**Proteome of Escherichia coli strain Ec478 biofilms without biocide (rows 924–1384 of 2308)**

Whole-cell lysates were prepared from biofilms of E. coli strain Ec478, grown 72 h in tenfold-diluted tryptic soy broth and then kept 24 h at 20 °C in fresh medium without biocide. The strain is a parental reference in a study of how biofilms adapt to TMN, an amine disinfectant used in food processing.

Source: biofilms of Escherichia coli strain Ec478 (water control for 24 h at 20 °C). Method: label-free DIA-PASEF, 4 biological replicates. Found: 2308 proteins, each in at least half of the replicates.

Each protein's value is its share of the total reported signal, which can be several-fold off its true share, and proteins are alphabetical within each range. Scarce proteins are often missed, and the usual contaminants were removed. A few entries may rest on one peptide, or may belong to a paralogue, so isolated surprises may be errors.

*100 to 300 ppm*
Multidrug efflux pump subunit AcrB (acrB) [P31224]; Cation/acetate symporter ActP (actP) [P32705]; Alcohol dehydrogenase, propanol-preferring (adhP) [P39451]; Alkyl hydroperoxide reductase subunit F (ahpF) [P35340]; Glutamate-pyruvate aminotransferase AlaA (alaA) [P0A959]; Lactaldehyde dehydrogenase (aldA) [P25553]; Alanine racemase, biosynthetic (alr) [P0A6B4]; AMP nucleosidase (amn) [P0AE12]; Bis(5'-nucleosyl)-tetraphosphatase [symmetrical] (apaH) [P05637]; Class B acid phosphatase (aphA) [P0AE22]; Aerobic respiration control sensor protein ArcB (arcB) [P0AEC3]; UDP-4-amino-4-deoxy-L-arabinose--oxoglutarate aminotransferase (arnB) [P77690]; 3-dehydroquinate dehydratase (aroD) [P05194]; Phospho-2-dehydro-3-deoxyheptonate aldolase, Phe-sensitive (aroG) [P0AB91]; Phospho-2-dehydro-3-deoxyheptonate aldolase, Trp-sensitive (aroH) [P00887]; Aspartate--ammonia ligase (asnA) [P00963]; Arginine N-succinyltransferase (astA) [P0AE37]; Cyclic di-GMP binding protein BcsE (bcsE) [P37657]; Beta-barrel assembly-enhancing protease (bepA) [P66948]; Periplasmic beta-glucosidase (bglX) [P33363]; Chemotaxis protein CheW (cheW) [P0A964]; OriC-binding nucleoid-associated protein (cnu) [P64467]; Pantothenate kinase (coaA) [P0A6I3]; Phosphopantetheine adenylyltransferase (coaD) [P0A6I6].
Major curlin subunit (csgA) [P28307]; Cold shock-like protein CspD (cspD) [P0A968]; HTH-type transcriptional repressor CsqR (csqR) [P32144]; Multicopper oxidase CueO (cueO) [P36649]; PF03932 family protein CutC (cutC) [P67826]; Serine acetyltransferase (cysE) [P0A9D4]; D-amino acid dehydrogenase (dadA) [P0A6J5]; Succinyl-diaminopimelate desuccinylase (dapE) [P0AED7]; Diaminopimelate epimerase (dapF) [P0A6K1]; Anaerobic C4-dicarboxylate transporter DcuC (dcuC) [P0ABP3]; Cell division protein DedD (dedD) [P09549]; Peptide deformylase (def) [P0A6K3]; PEP-dependent dihydroxyacetone kinase, phosphoryl donor subunit DhaM (dhaM) [P37349]; Chromosomal replication initiator protein DnaA (dnaA) [P03004]; Replicative helicase loader DnaC (dnaC) [P0AEF0]; DNA polymerase III subunit tau (dnaX) [P06710]; Oxygen sensor protein DosP (dosP) [P76129]; Dipeptide transport ATP-binding protein DppD (dppD) [P0AAG0]; 1-deoxy-D-xylulose-5-phosphate synthase (dxs) [P77488]; Protein ElaA (elaA) [P0AEH3]; D-erythrose-4-phosphate dehydrogenase (epd) [P0A9B6]; DNA-binding transcriptional activator EvgA (evgA) [P0ACZ4]; Probable acyltransferase FabY (fabY) [P0ADQ2]; Formate dehydrogenase H (fdhF) [P07658].
2Fe-2S ferredoxin (fdx) [P0A9R4]; Ferrichrome outer membrane transporter/phage receptor (fhuA) [P06971]; Dihydromonapterin reductase (folM) [P0AFS3]; Cell division protein FtsN (ftsN) [P29131]; Cell division protein FtsX (ftsX) [P0AC30]; Glutamate decarboxylase beta (gadB) [P69910]; UDP-glucose 4-epimerase (galE) [P09147]; Galactose-1-phosphate uridylyltransferase (galT) [P09148]; DNA-binding transcriptional regulator NtrC (glnG) [P0AFB8]; Glycerol-3-phosphate regulon repressor (glpR) [P0ACL0]; Fructose-1,6-bisphosphatase 1 class 2 (glpX) [P0A9C9]; Glutamate synthase [NADPH] small chain (gltD) [P09832]; Glycerate 3-kinase (glxK) [P77364]; Probable phosphoglycerate mutase GpmB (gpmB) [P0A7A2]; Glutathione synthetase (gshB) [P04425]; Bifunctional glutathionylspermidine synthetase/amidase (gss) [P0AES0]; Arabinose 5-phosphate isomerase GutQ (gutQ) [P17115]; Hydroxylamine reductase (hcp) [P75825]; Acid stress chaperone HdeB (hdeB) [P0AET2]; Uroporphyrinogen decarboxylase (hemE) [P29680]; Ferrochelatase (hemH) [P23871]; GTPase HflX (hflX) [P25519]; 1-(5-phosphoribosyl)-5-[(5-phosphoribosylamino)methylideneamino] imidazole-4-carboxamide isomerase (hisA) [P10371]; Histidinol dehydrogenase (hisD) [P06988].
Hydrogenase maturation factor HypD (hypD) [P24192]; Carbamoyl dehydratase HypE (hypE) [P24193]; Small heat shock protein IbpA (ibpA) [P0C054]; Translation initiation factor IF-1 (infA) [P69222]; Farnesyl diphosphate synthase (ispA) [P22939]; Ditrans,polycis-undecaprenyl-diphosphate synthase ((2E,6E)-farnesyl-diphosphate specific) (ispU) [P60472]; Inhibitor of vertebrate lysozyme (ivy) [P0AD59]; Uncharacterized tRNA/rRNA methyltransferase LasT (lasT) [P37005]; 3-isopropylmalate dehydratase small subunit (leuD) [P30126]; LexA repressor (lexA) [P0A7C2]; Leu/Ile/Val-binding protein (livJ) [P0AD96]; LPS-assembly protein LptD (lptD) [P31554]; LPS-assembly lipoprotein LptE (lptE) [P0ADC1]; UDP-3-O-acyl-N-acetylglucosamine deacetylase (lpxC) [P0A725]; 3-hydroxy-5-phosphonooxypentane-2,4-dione thiolase (lsrF) [P76143]; Lysine--tRNA ligase, heat inducible (lysU) [P0A8N5]; HTH-type transcriptional regulator McbR (mcbR) [P76114]; Glucans biosynthesis protein G (mdoG) [P33136]; Multidrug resistance protein MdtE (mdtE) [P37636]; Multidrug resistance protein MdtF (mdtF) [P37637]; 2-succinyl-5-enolpyruvyl-6-hydroxy-3-cyclohexene-1-carboxylate synthase (menD) [P17109]; 5-methyltetrahydropteroyltriglutamate--homocysteine methyltransferase (metE) [P25665]; Septum site-determining protein MinC (minC) [P18196]; Protein MioC (mioC) [P03817].
Intermembrane phospholipid transport system lipoprotein MlaA (mlaA) [P76506]; Intermembrane phospholipid transport system ATP-binding protein MlaF (mlaF) [P63386]; HTH-type transcriptional regulator MlrA (mlrA) [P33358]; Molybdopterin synthase catalytic subunit (moaE) [P30749]; DNA-binding transcriptional dual regulator ModE (modE) [P0A9G8]; Molybdopterin-synthase adenylyltransferase (moeB) [P12282]; Transcriptional regulator MraZ (mraZ) [P22186]; Cell shape-determining protein MreC (mreC) [P16926]; Peptide methionine sulfoxide reductase MsrB (msrB) [P0A746]; Chromosome partition protein MukB (mukB) [P22523]; UDP-N-acetylmuramate--L-alanine ligase (murC) [P17952]; UDP-N-acetylmuramoyl-L-alanyl-D-glutamate--2,6-diaminopimelate ligase (murE) [P22188]; UDP-N-acetylmuramoyl-tripeptide--D-alanyl-D-alanine ligase (murF) [P11880]; DNA-binding transcriptional dual regulator NagC (nagC) [P0AF20]; N-acetylneuraminate anomerase NanQ (nanQ) [P45424]; Periplasmic nitrate reductase (napA) [P33937]; Nitrate/nitrite response regulator protein NarL (narL) [P0AF28]; Nitrate/nitrite sensor protein NarQ (narQ) [P27896]; Nickel-binding periplasmic protein (nikA) [P33590]; Nitrite reductase (NADH) large subunit (nirB) [P08201]; Murein hydrolase activator NlpD (nlpD) [P0ADA3]; Phosphatase NudJ (nudJ) [P0AEI6]; Oligopeptide transport ATP-binding protein OppD (oppD) [P76027]; Oligopeptide transport ATP-binding protein OppF (oppF) [P77737].
DNA-binding transcriptional dual regulator OxyR (oxyR) [P0ACQ4]; Polyamine export protein (paeA) [P0AE45]; DNA topoisomerase 4 subunit A (parC) [P0AFI2]; DNA topoisomerase 4 subunit B (parE) [P20083]; Peptidyl-lysine N-acetyltransferase PatZ (patZ) [P76594]; Poly(A) polymerase I (pcnB) [P0ABF1]; Low-affinity inorganic phosphate transporter PitA (pitA) [P0AFJ7]; Nicotinamidase (pncA) [P21369]; Putrescine transport ATP-binding protein PotG (potG) [P31134]; Exopolyphosphatase (ppx) [P0AFL6]; NAD-dependent dihydropyrimidine dehydrogenase subunit PreA (preA) [P25889]; Peptide chain release factor RF1 (prfA) [P0A7I0]; Ribosomal protein L11 methyltransferase (prmA) [P0A8T1]; CDP-diacylglycerol--serine O-phosphatidyltransferase PssA (pssA) [P23830]; Peptidyl-tRNA hydrolase (pth) [P0A7D1]; Phosphocarrier protein HPr (ptsH) [P0AA04]; Protein QmcA (qmcA) [P0AA53]; RNase adapter protein RapZ (rapZ) [P0A894]; Ribokinase (rbsK) [P0A9J6]; Phosphotransferase RcsD (rcsD) [P39838]; Ribosomal-protein-serine acetyltransferase (rimL) [P13857]; Ribosomal protein uS12 methylthiotransferase RimO (rimO) [P0AEI4]; Ribosomal RNA large subunit methyltransferase I (rlmI) [P75876]; Ribosomal large subunit pseudouridine synthase C (rluC) [P0AA39].
Ribosomal large subunit pseudouridine synthase D (rluD) [P33643]; Ribonuclease 3 (rnc) [P0A7Y0]; Ribonuclease P protein component (rnpA) [P0A7Y8]; Large ribosomal subunit protein bL34 (rpmH) [P0A7P5]; Ribosomal RNA small subunit methyltransferase F (rsmF) [P76273]; Transcriptional regulatory protein RstA (rstA) [P52108]; Protein translocase subunit SecY (secY) [P0AGA2]; L-seryl-tRNA(Sec) selenium transferase (selA) [P0A821]; Protein SopB (sopB) [P62558]; S-adenosylmethionine decarboxylase proenzyme (speD) [P0A7F6]; Bifunctional (p)ppGpp synthase/hydrolase SpoT (spoT) [P0AG24]; 3-mercaptopyruvate sulfurtransferase (sseA) [P31142]; L-cystine transporter TcyP (tcyP) [P77529]; Thioesterase 1/protease 1/lysophospholipase L1 (tesA) [P0ADA1]; tRNA sulfurtransferase (thiI) [P77718]; Thymidylate synthase (thyA) [P0A884]; Periplasmic trehalase (treA) [P13482]; PTS system trehalose-specific EIIBC component (treB) [P36672]; tRNA hydroxylation protein P (trhP) [P76403]; tRNA/tmRNA (uracil-C(5))-methyltransferase (trmA) [P23003]; tRNA (guanine-N(7)-)-methyltransferase (trmB) [P0A8I5]; Tryptophan biosynthesis protein TrpCF (trpC) [P00909]; tRNA pseudouridine synthase D (truD) [Q57261]; tRNA N6-adenosine threonylcarbamoyltransferase (tsaD) [P05852].
HTH-type transcriptional regulatory protein TyrR (tyrR) [P07604]; 3-octaprenyl-4-hydroxybenzoate carboxy-lyase (ubiD) [P0AAB4]; 3-demethoxyubiquinol 3-hydroxylase (ubiF) [P75728]; Probable L-ascorbate-6-phosphate lactonase UlaG (ulaG) [P39300]; Altronate dehydratase (uxaA) [P42604]; Lipopolysaccharide heptosyltransferase 2 (waaF) [P37692]; Lipopolysaccharide glucosyltransferase WaaG (waaG) [P25740]; Uncharacterized HTH-type transcriptional regulator YafC (yafC) [P30864]; Uncharacterized protein YaiL (yaiL) [P51024]; Uncharacterized oxidoreductase YbbO (ybbO) [P0AFP4]; Putative glutamate--cysteine ligase 2 (ybdK) [P77213]; Esterase YbfF (ybfF) [P75736]; GTP cyclohydrolase 1 type 2 homolog (ybgI) [P0AFP6]; Sugar phosphatase YbiV (ybiV) [P75792]; UPF0145 protein YbjQ (ybjQ) [P0A8C1]; Uncharacterized metal-dependent hydrolase YcfH (ycfH) [P0AFQ7]; Uncharacterized oxidoreductase YciK (yciK) [P31808]; Uncharacterized oxidoreductase YdhV (ydhV) [P76192]; Uncharacterized protein YdjY (ydjY) [P76220]; Methylglyoxal reductase YeaE (yeaE) [P76234]; Protein YecM (yecM) [P52007]; Uncharacterized protein YfeY (yfeY) [P76537]; Putative lipoprotein YfiB (yfiB) [P07021]; Purine nucleoside phosphorylase YfiH (yfiH) [P33644].
Uncharacterized lipoprotein YgdR (ygdR) [P65294]; Uncharacterized protein YgeY (ygeY) [P65807]; UPF0441 protein YgiB (ygiB) [P0ADT2]; UPF0313 protein YgiQ (ygiQ) [Q46861]; Quercetin 2,3-dioxygenase (yhhW) [P46852]; Peptidyl-lysine N-acetyltransferase YiaC (yiaC) [P37664]; Uncharacterized HTH-type transcriptional regulator YiaG (yiaG) [P0A9V5]; Inner membrane protein YibH (yibH) [P0AFV0]; Sugar phosphatase YidA (yidA) [P0A8Y5]; Uncharacterized protein YidR (yidR) [P31455]; Uncharacterized protein YjdJ (yjdJ) [P39274]; RutC family protein YjgH (yjgH) [P39332]; Uncharacterized protein YpfJ (ypfJ) [P64429]; Protein YqjC (yqjC) [P42616]; Gamma-glutamylcyclotransferase family protein YtfP (ytfP) [P0AE48]; Cell division protein ZapD (zapD) [P36680]; High-affinity zinc uptake system protein ZnuA (znuA) [P39172].

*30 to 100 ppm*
Putative acyl-CoA dehydrogenase AidB (aidB) [P33224]; (S)-ureidoglycine aminohydrolase (allE) [P75713]; N-acetylmuramoyl-L-alanine amidase AmiA (amiA) [P36548]; 1,6-anhydro-N-acetylmuramyl-L-alanine amidase AmpD (ampD) [P13016]; D-alanyl-D-alanine-carboxypeptidase/endopeptidase AmpH (ampH) [P0AD70]; L-arabinose-binding periplasmic protein (araF) [P02924]; Acetylornithine deacetylase (argE) [P23908]; HTH-type transcriptional regulator ArgP (argP) [P0A8S1]; Bifunctional polymyxin resistance protein ArnA (arnA) [P77398]; Undecaprenyl-phosphate 4-deoxy-4-formamido-L-arabinose transferase (arnC) [P77757]; Shikimate kinase 2 (aroL) [P0A6E1]; ABC transporter arginine-binding protein 1 (artJ) [P30860]; Arginine transport ATP-binding protein ArtP (artP) [P0AAF6]; Transcriptional regulatory protein BaeR (baeR) [P69228]; Cellulose synthase operon protein C (bcsC) [P37650]; Cellulose biosynthesis protein BcsQ (bcsQ) [P0DP92]; ATP-dependent dethiobiotin synthetase BioD 1 (bioD1) [P13000].
Pyruvate/proton symporter BtsT (btsT) [P39396]; Vitamin B12 transporter BtuB (btuB) [P06129]; Inducible lysine decarboxylase (cadA) [P0A9H3]; Multifunctional CCA protein (cca) [P06961]; ATP-dependent Clp protease adapter protein ClpS (clpS) [P0A8Q6]; Copper-exporting P-type ATPase (copA) [Q59385]; Magnesium and cobalt efflux protein CorC (corC) [P0AE78]; Sensor histidine kinase CpxA (cpxA) [P0AE82]; NADPH-dependent curcumin reductase (curA) [P76113]; Cysteine synthase B (cysM) [P16703]; HTH-type transcriptional repressor CytR (cytR) [P0ACN7]; DNA adenine methylase (dam) [P0AEE8]; HTH-type transcriptional regulator DctR (dctR) [P37195]; Co-chaperone protein DjlA (djlA) [P31680]; Dipeptide transport ATP-binding protein DppF (dppF) [P37313]; Disulfide bond formation protein B (dsbB) [P0A6M2]; Deferrochelatase (efeB) [P31545].
Multidrug export protein EmrA (emrA) [P27303]; Elongation factor P--(R)-beta-lysine ligase (epmA) [P0A8N7]; L-lysine 2,3-aminomutase (epmB) [P39280]; Kdo(2)-lipid A phosphoethanolamine 7''-transferase (eptB) [P37661]; Biopolymer transport protein ExbD (exbD) [P0ABV2]; Exu regulon transcriptional regulator (exuR) [P0ACL2]; Malonyl CoA-acyl carrier protein transacylase (fabD) [P0AAI9]; Ferric enterobactin-binding periplasmic protein FepB (fepB) [P0AEL6]; FKBP-type 16 kDa peptidyl-prolyl cis-trans isomerase (fkpB) [P0AEM0]; Flagellar motor switch protein FliN (fliN) [P15070]; Flagellar regulator flk (flk) [P15286]; Formate channel FocA (focA) [P0AC23]; Dihydroneopterin triphosphate 2'-epimerase (folX) [P0AC19]; Fumarate reductase subunit C (frdC) [P0A8Q0]; Fumarase D (fumD) [P0ACX5]; Transcriptional regulator GadE (gadE) [P63204]; HTH-type transcriptional regulator GalR (galR) [P03024].
HTH-type transcriptional regulator GgaR (ggaR) [P0ACM5]; HTH-type transcriptional repressor GlaR (glaR) [P37338]; Bifunctional uridylyltransferase/uridylyl-removing enzyme (glnD) [P27249]; Bifunctional glutamine synthetase adenylyltransferase/adenylyl-removing enzyme (glnE) [P30870]; Glutamine transport system permease protein GlnP (glnP) [P0AEQ6]; Lactoylglutathione lyase (gloA) [P0AC81]; Anaerobic glycerol-3-phosphate dehydrogenase subunit C (glpC) [P0A996]; Protein GnsB (gnsB) [P77695]; HTH-type transcriptional regulator GntR (gntR) [P0ACP5]; Guanosine-5'-triphosphate,3'-diphosphate pyrophosphatase (gppA) [P25552]; L-glyceraldehyde 3-phosphate reductase (gpr) [Q46851]; DnaA regulatory inactivator Hda (hda) [P69931]; Protoporphyrinogen IX dehydrogenase [quinone] (hemG) [P0ACB4]; Histidine biosynthesis bifunctional protein HisB (hisB) [P06987]; Imidazole glycerol phosphate synthase subunit HisF (hisF) [P60664]; ATP phosphoribosyltransferase (hisG) [P60757]; Imidazole glycerol phosphate synthase subunit HisH (hisH) [P60595].
DNA polymerase III subunit chi (holC) [P28905]; Hypoxanthine phosphoribosyltransferase (hpt) [P0A9M2]; ATP-dependent RNA helicase HrpA (hrpA) [P43329]; Formate hydrogenlyase subunit 6 (hycF) [P16432]; Isoaspartyl peptidase (iaaA) [P37595]; Isoaspartyl dipeptidase (iadA) [P39377]; Dihydroxy-acid dehydratase (ilvD) [P05791]; Iron-binding protein IscA (iscA) [P0AAC8]; Constitutive lysine decarboxylase (ldcC) [P52095]; 3-isopropylmalate dehydrogenase (leuB) [P30125]; Lipoprotein-releasing system transmembrane protein LolC (lolC) [P0ADC3]; Lipopolysaccharide export system permease protein LptG (lptG) [P0ADC6]; Transcriptional regulator LsrR (lsrR) [P76141]; Fructokinase (mak) [P23917]; Protein MalY (malY) [P23256]; PTS system mannose-specific EIIC component (manY) [P69801]; o-succinylbenzoate synthase (menC) [P29208].
Met repressor (metJ) [P0A8U6]; Bifunctional aspartokinase/homoserine dehydrogenase 2 (metL) [P00562]; Transcription-repair-coupling factor (mfd) [P30958]; Galactose/methyl galactoside import ATP-binding protein MglA (mglA) [P0AAG8]; MltA-interacting protein (mipA) [P0A908]; Membrane-bound lytic murein transglycosylase B (mltB) [P41052]; L-amino acid N-acyltransferase MnaT (mnaT) [P76112]; Molybdenum cofactor cytidylyltransferase (mocA) [Q46810]; Penicillin-binding protein 1A (mrcA) [P02918]; Mlc titration factor A (mtfA) [P76346]; G/U mismatch-specific DNA glycosylase (mug) [P0A9H1]; Chromosome partition protein MukE (mukE) [P22524]; UDP-N-acetylenolpyruvoylglucosamine reductase (murB) [P08373]; UDP-N-acetylmuramoylalanine--D-glutamate ligase (murD) [P14900]; UDP-N-acetylglucosamine--N-acetylmuramyl-(pentapeptide) pyrophosphoryl-undecaprenol N-acetylglucosamine transferase (murG) [P17443]; DNA mismatch repair protein MutS (mutS) [P23909]; NAD kinase (nadK) [P0A7B3].
Trifunctional NAD biosynthesis/regulator protein NadR (nadR) [P27278]; N-acetylneuraminate lyase (nanA) [P0A6L4]; Putative N-acetylmannosamine-6-phosphate 2-epimerase (nanE) [P0A761]; Cytochrome c-type protein NapC (napC) [P0ABL5]; Bacteriophage adsorption protein A (nfrA) [P31600]; Transcriptional activator protein NhaR (nhaR) [P0A9G2]; Nitrite reductase (NADH) small subunit (nirD) [P0A9I8]; Bifunctional NAD(P)H-hydrate repair enzyme Nnr (nnr) [P31806]; ADP compounds hydrolase NudE (nudE) [P45799]; ADP-ribose pyrophosphatase (nudF) [Q93K97]; Phenylacetic acid degradation protein PaaY (paaY) [P77181]; Putrescine aminotransferase (patA) [P42588]; Probable cyclic di-GMP phosphodiesterase PdeB (pdeB) [P77473]; Probable cyclic di-GMP phosphodiesterase PdeN (pdeN) [P76446]; Pyridoxal kinase PdxY (pdxY) [P77150]; Phosphate regulon transcriptional regulatory protein PhoB (phoB) [P0AFJ5]; Deoxyribodipyrimidine photo-lyase (phrB) [P00914].
Serine recombinase PinQ (pinQ) [P77170]; Spermidine/putrescine import ATP-binding protein PotA (potA) [P69874]; Peptidyl-prolyl cis-trans isomerase C (ppiC) [P0A9L5]; Proline/betaine transporter (proP) [P0C0L7]; 2-methylisocitrate lyase (prpB) [P77541]; 2-methylcitrate synthase (prpC) [P31660]; Propionate--CoA ligase (prpE) [P77495]; Phosphate starvation-inducible protein PsiF (psiF) [P0AFM4]; Phosphate import ATP-binding protein PstB (pstB) [P0AAH0]; Pseudouridine-5'-phosphate glycosidase (psuG) [P33025]; Protease 3 (ptrA) [P05458]; Protease 2 (ptrB) [P24555]; Nitrogen regulatory protein (ptsN) [P69829]; Phosphoenolpyruvate-dependent phosphotransferase system (ptsP) [P37177]; Phosphoribosylglycinamide formyltransferase (purN) [P08179]; Formyltetrahydrofolate deformylase (purU) [P37051]; Sodium/proline symporter (putP) [P07117].
HTH-type transcriptional regulator PuuR (puuR) [P0A9U6]; 5-oxoprolinase subunit B (pxpB) [P0AAV4]; Ribosome-associated inhibitor A (raiA) [P0AD49]; Replication-associated recombination protein A (rarA) [P0AAZ4]; Ribonuclease BN (rbn) [P0A8V0]; Recombination protein RecR (recR) [P0A7H6]; dTDP-glucose 4,6-dehydratase 2 (rffG) [P27830]; Glucose-1-phosphate thymidylyltransferase 2 (rffH) [P61887]; GTP cyclohydrolase-2 (ribA) [P0A7I7]; 6,7-dimethyl-8-ribityllumazine synthase (ribE) [P61714]; Pyrimidine-specific ribonucleoside hydrolase RihA (rihA) [P41409]; Ribosomal RNA large subunit methyltransferase M (rlmM) [P0ADR6]; Dual-specificity RNA pseudouridine synthase RluA (rluA) [P0AA37]; Dual-specificity RNA pseudouridine synthase RluF (rluF) [P32684]; Ribonuclease G (rng) [P0A9J0]; ECF RNA polymerase sigma-E factor (rpoE) [P0AGB6]; RNA polymerase sigma-54 factor (rpoN) [P24255].
RNA polymerase sigma factor RpoS (rpoS) [P13445]; Regulator of sigma D (rsd) [P0AFX4]; Regulator of sigma-E protease RseP (rseP) [P0AEH1]; Ribosomal RNA small subunit methyltransferase B (rsmB) [P36929]; Ribosomal RNA small subunit methyltransferase D (rsmD) [P0ADX9]; Ribosomal RNA small subunit methyltransferase E (rsmE) [P0AGL7]; NTE family protein RssA (rssA) [P0AFR0]; Holliday junction branch migration complex subunit RuvA (ruvA) [P0A809]; Sulfate-binding protein (sbp) [P0AG78]; Protein translocase subunit SecE (secE) [P0AG96]; Soluble lytic murein transglycosylase (slt) [P0AGC3]; Polyamine aminopropyltransferase (speE) [P09158]; Spermidine N(1)-acetyltransferase (speG) [P0A951]; Glucitol operon repressor (srlR) [P15082]; Putative aminohydrolase SsnA (ssnA) [Q46812]; Soluble pyridine nucleotide transhydrogenase (sthA) [P27306]; Iron-sulfur cluster assembly protein SufB (sufB) [P77522].
Cysteine desulfuration protein SufE (sufE) [P76194]; Cysteine desulfurase (sufS) [P77444]; Trans-aconitate 2-methyltransferase (tam) [P76145]; Sec-independent protein translocase protein TatA (tatA) [P69428]; Sec-independent protein translocase protein TatB (tatB) [P69425]; 3'-5' ssDNA/RNA exonuclease TatD (tatD) [P27859]; Putative reactive intermediate deaminase TdcF (tdcF) [P0AGL2]; Tellurite methyltransferase (tehB) [P25397]; Acyl-CoA thioesterase 2 (tesB) [P0AGG2]; Thiamine-binding periplasmic protein (thiB) [P31550]; Phosphomethylpyrimidine synthase (thiC) [P30136]; Thiamine-monophosphate kinase (thiL) [P0AGG0]; Transketolase 2 (tktB) [P33570]; Pole-localizer protein TmaR (tmaR) [P0A8M6]; Thymidylate kinase (tmk) [P0A720]; Trk system potassium uptake protein TrkA (trkA) [P0AGI8]; Anthranilate synthase component 1 (trpE) [P00895].
Bifunctional protein TrpGD (trpGD) [P00904]; Nucleoside-specific channel-forming protein Tsx (tsx) [P0A927]; tRNA-cytidine(32) 2-sulfurtransferase (ttcA) [P76055]; T-protein (tyrA) [P07023]; 2-octaprenyl-6-methoxyphenol hydroxylase (ubiH) [P25534]; 2-octaprenylphenol hydroxylase (ubiI) [P25535]; USG-1 protein (usg) [P08390]; Universal stress protein C (uspC) [P46888]; UvrABC system protein B (uvrB) [P0A8F8]; Lipopolysaccharide core heptose(I) kinase WaaP (waaP) [P25741]; Uncharacterized protein YacC (yacC) [P0AA95]; Uncharacterized ABC transporter ATP-binding protein YadG (yadG) [P36879]; Uncharacterized protein YafE (yafE) [P30866]; Nucleoid-associated protein YbaB (ybaB) [P0A8B5]; Uncharacterized protein YbfA (ybfA) [P0AAU2]; Uncharacterized protein YbgA (ybgA) [P24252]; UPF0098 protein YbhB (ybhB) [P12994].
Putative gluconeogenesis factor (ybhK) [P75767]; UPF0319 protein YccT (yccT) [P0A8X4]; Uncharacterized lipoprotein YceB (yceB) [P0AB26]; Protein YcgL (ycgL) [P0AB43]; Uncharacterized protein YciH (yciH) [P08245]; Putative double-stranded DNA mimic protein YciU (yciU) [P0A8L7]; L-Ala-D/L-Glu epimerase (ycjG) [P51981]; Uncharacterized HTH-type transcriptional regulator YcjW (ycjW) [P77615]; Ras-like GTPase YcjX (ycjX) [P76046]; Uncharacterized ABC transporter ATP-binding protein YdcT (ydcT) [P77795]; Uncharacterized protein YdeI (ydeI) [P31130]; D-2-hydroxyglutarate dehydrogenase (ydiJ) [P77748]; Putative anti-FlhC(2)FlhD(4) factor YdiV (ydiV) [P76204]; Putative NAD(P)H nitroreductase YdjA (ydjA) [P0ACY1]; Inner membrane metabolite transport protein YdjE (ydjE) [P38055]; Mannosyl-3-phosphoglycerate phosphatase (yedP) [P76329]; UPF0339 protein YegP (yegP) [P76402].
Lipid kinase YegS (yegS) [P76407]; S-formylglutathione hydrolase YeiG (yeiG) [P33018]; Uncharacterized oxidoreductase YeiQ (yeiQ) [P33029]; Zinc chaperone YeiR (yeiR) [P33030]; NMN amidohydrolase-like protein YfaY (yfaY) [P77808]; Uncharacterized Nudix hydrolase YfcD (yfcD) [P65556]; Uncharacterized protein YfcL (yfcL) [P64540]; Putative oxidoreductase YgfK (ygfK) [Q46811]; Uncharacterized protein YggT (yggT) [P64564]; Probable HTH-type transcriptional regulator YhaJ (yhaJ) [P67660]; Probable ATP-binding protein YheS (yheS) [P63389]; Protein YhgF (yhgF) [P46837]; 5-amino-6-(5-phospho-D-ribitylamino)uracil phosphatase YigB (yigB) [P0ADP0]; Uncharacterized protein YjbD (yjbD) [P32685]; Uncharacterized N-acetyltransferase YjgM (yjgM) [P39337]; Uncharacterized transcriptional regulator YjhU (yjhU) [P39356]; Putative dehydratase subunit YjiM (yjiM) [P39384].
Uncharacterized protein YjjI (yjjI) [P37342]; Inosine/xanthosine triphosphatase (yjjX) [P39411]; Uncharacterized protein YncE (yncE) [P76116]; UPF0482 protein YnfB (ynfB) [P76170]; RutC family protein YoaB (yoaB) [P0AEB7]; Flavodoxin YqcA (yqcA) [P65367]; UPF0301 protein YqgE (yqgE) [P0A8W5]; Putative pre-16S rRNA nuclease (yqgF) [P0A8I1]; NADPH-dependent aldehyde reductase YqhD (yqhD) [Q46856]; Transcriptional regulator YqjI (yqjI) [P64588]; Cell division protein ZapA (zapA) [P0ADS2]; Cell division protein ZapE (zapE) [P64612]; Cell division protein ZipA (zipA) [P77173]; Zinc uptake regulation protein (zur) [P0AC51].